**Mus musculus tRNA methyltransferase 10 homolog A (Trmt10a)**

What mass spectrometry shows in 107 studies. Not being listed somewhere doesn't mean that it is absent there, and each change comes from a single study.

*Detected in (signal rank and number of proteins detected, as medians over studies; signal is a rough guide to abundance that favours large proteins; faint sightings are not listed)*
* Pfa1 cells: rank 650 of 4100 (1 study)
* round spermatids: rank 2100 of 6100 (2 studies, 2000 to 2100)
* LM3 cells: rank 2000 of 5800 (1 study)
* mIMCD-3 cells: rank 2200 of 5100 (2 studies, 1800 to 2700)
* B16-F10 cells: rank 2700 of 7400 (1 study)
* C2C12 cells: rank 2900 of 7200 (1 study)
* spermatocytes: rank 3100 of 7000 (1 study)
* BMA3.1A7 cells: rank 2800 of 5500 (1 study)
* blastocyst: rank 2700 of 5200 (2 studies, 2400 to 3100)
* NIH-3T3 cells: rank 3100 of 6200 (4 studies, 2700 to 3300)
* spermatogonia: rank 3100 of 5900 (2 studies, 3000 to 3100)
* colon epithelial cells: rank 2700 of 4700 (1 study)
* testis: rank 3400 of 7200 (6 studies, 2200 to 4900)
* embryonic stem cells: rank 3200 of 5700 (12 studies, middle half 2900 to 3500)
* MH22a cells: rank 3400 of 6300 (1 study)
* NSC-34 cells: rank 3500 of 6300 (1 study)
* lymph node T cells: rank 3700 of 7000 (1 study)
* CD8+ T cells: rank 3700 of 6900 (6 studies, 2800 to 4800)
* CLU177 cells: rank 2800 of 4100 (1 study)
* IMG microglial cells: rank 3900 of 7700 (2 studies, 3400 to 4500)
* MutuDC cells: rank 3700 of 6400 (1 study)
* bEnd.3 cells: rank 3400 of 5600 (1 study)
* cancer-associated fibroblasts: rank 3400 of 5500 (1 study)
* muscle stem cells: rank 3900 of 6900 (1 study)
* podocytes: rank 4000 of 7400 (1 study)
* primary myoblasts: rank 3700 of 6000 (1 study)
* retinal progenitor cells: rank 3300 of 4700 (1 study)
* ML-1 cells: rank 4100 of 7000 (1 study)
* embryonic fibroblasts: rank 4000 of 6700 (13 studies, middle half 3600 to 4200)
* somites: rank 4200 of 7500 (1 study)
* anterior presomitic mesoderm: rank 4300 of 7500 (1 study)
* B cells: rank 4200 of 7200 (2 studies, 3600 to 4700)
* BV-2 cells: rank 4300 of 7100 (2 studies, 3000 to 5500)
* mast cells: rank 4100 of 6600 (1 study)
* tenocytes: rank 4000 of 6200 (1 study)
* cardiac outflow tract: rank 4100 of 6200 (1 study)
* colon: rank 5100 of 9400 (2 studies, 3600 to 6500)
* RAW264.7 cells: rank 4100 of 6200 (1 study)
* posterior presomitic mesoderm: rank 4500 of 7400 (1 study)
* CD4+ T cells: rank 4500 of 7400 (3 studies, 3300 to 4600)
* blood progenitor cells: rank 4800 of 8300 (1 study)
* embryo head: rank 4600 of 7400 (1 study)
* pluripotent stem cells: rank 4600 of 7000 (1 study)
* hepatoma cells: rank 5100 of 8600 (1 study)
* Th2 cells: rank 4700 of 7200 (2 studies, 4500 to 4900)
* pancreatic cancer cells: rank 4800 of 7100 (1 study)
* pancreas: rank 5100 of 7900 (1 study)
* bone marrow-derived macrophages: rank 4800 of 7000 (2 studies, 4300 to 5400)
* spleen: rank 5100 of 7600 (2 studies, 4000 to 6200)
* Hepa 1-6 cells: rank 5200 of 7800 (1 study)

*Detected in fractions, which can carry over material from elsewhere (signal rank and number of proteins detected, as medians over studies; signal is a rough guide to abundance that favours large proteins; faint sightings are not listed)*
* embryonic stem cells, chromatin: rank 1600 of 7900 (1 study)

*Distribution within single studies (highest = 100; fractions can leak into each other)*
* fractions of neural stem cells: cytosol 100, whole 42

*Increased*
* anti-CD40 + IL-4 (40 h) vs naive [B cells purified from lymph nodes of adult C57BL/6 mice]: 2.3× (n=3)
* anti-IgM (40 h) vs naive [B cells purified from lymph nodes of adult C57BL/6 mice]: 2.8× (n=3)
* anti-IgM + anti-CD40 (40 h) vs naive [B cells purified from lymph nodes of adult C57BL/6 mice]: 3.5× (n=3)
* anti-IgM + anti-CD40 + IL-4 (40 h) vs naive [B cells purified from lymph nodes of adult C57BL/6 mice]: 3.9× (n=3)
* anti-IgM + IL-4 (40 h) vs naive [B cells purified from lymph nodes of adult C57BL/6 mice]: 3.5× (n=3)
* CD3/CD28 stimulation for 48 h vs not stimulated, Foxk1 knockout [CD8+ T cells from wild-type mice]: 1.8× (n=4)
* dTAG-V1 (24 h) vs DMSO [ZFP143-FKBP knock-in E14 mouse embryonic stem cells]: 2.8× (n=4)
* Pam3CSK4 (100 ng/mL, 6 h) vs untreated [immortalized bone-marrow-derived macrophages from mice]: 9.4× (n=3)
* Pam3CSK4 priming then transfected Kdo2-lipid A vs untreated [immortalized bone-marrow-derived macrophages from mice]: 6.5× (n=3)
* Pam3CSK4 priming then transfected lipid IVa vs untreated [immortalized bone-marrow-derived macrophages from mice]: 7.1× (n=3)
* wild-type Citrobacter rodentium infection vs uninfected [intestinal epithelial cells isolated from the colon of mice]: 1.4× (n=2)
* CCl4 vs olive oil control [liver of male C57BL/6 mice]: 1.4× (n=3)
* liver-specific Lonp1 knockout vs wild type [liver of mice]: 2.6× (n=3)
* hepatocyte-specific Atg7 knockout vs control [cytoplasmic fraction of livers from 3-month-old C57BL/6 mice]: 2×
* osmotic stress (sucrose 450 mosm/L, 24 h) vs control medium, both Bpgm knockdown [mouse embryonic fibroblast (MEF) cells]: 1.5× (n=5)
* valinomycin with oleic acid vs valinomycin alone [mouse NIH-3T3 fibroblasts]: quantified only in Valinomycin + oleic acid (n=3)
* anoxia vs normoxia, both in soft collagen matrix [NIH 3T3 mouse fibroblasts embedded in 3D collagen type I matrices]: 6.8× (n=3)

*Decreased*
* Myc knockout vs control [splenic follicular B cells from mice, sorted and activated in culture with anti-IgM and IL-4 for 24 h]: 1.6× (n=3)
* Zbed6 knockout vs wild type [C2C12 mouse myoblast cells]: 1.7×
* 1.5 mM IMT (48 h) vs untreated control [mouse embryonic fibroblasts]: 1.8× (n=4)
* Ndufs4 knockout vs non-targeting control [allograft tumors of mouse melanoma cells grown in C57BL/6 mice]: 1.5× (n=4)

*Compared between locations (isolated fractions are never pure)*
* nucleus vs whole cell input [mouse neural stem cells]: quantified only in whole cell input (n=4)
* nucleus vs cytosol [mouse neural stem cells]: quantified only in cytosol (n=4)

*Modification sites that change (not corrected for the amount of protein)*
* S22 phosphorylation (Q8C1Z8): EPO vs untreated, wild-type JAK2 [mouse Ba/F3 pro-B cells expressing JAK2]: 2.3× lower (n=4)
* S22 phosphorylation (Q8C1Z8): ruxolitinib and EPO vs EPO alone, wild-type JAK2 [mouse Ba/F3 pro-B cells expressing JAK2]: 2.3× higher (n=4)
* S22 phosphorylation (Q8C1Z8): Ybx1 shRNA knockdown vs non-targeting shRNA [mouse Ba/F3 pro-B cells expressing JAK2 V617F]: 2.7× lower (n=4)
* S22 phosphorylation (Q8C1Z8): HBSS starvation (1 h) vs fed DMEM, in ULK1-re-expressing cells [ULK1/ULK2 double knockout mouse embryonic fibroblasts]: 1.5× higher (n=5)
* S313 phosphorylation (Q8C1Z8): JAK2 V617F vs wild-type JAK2, both untreated [mouse Ba/F3 pro-B cells expressing JAK2]: 2.4× lower (n=4)
* S313 phosphorylation (Q8C1Z8): day 3 vs day 1 after plating, Erk1 R84S [mouse NIH3T3 cell clones stably expressing human Erk1]: 3.7× higher (n=3)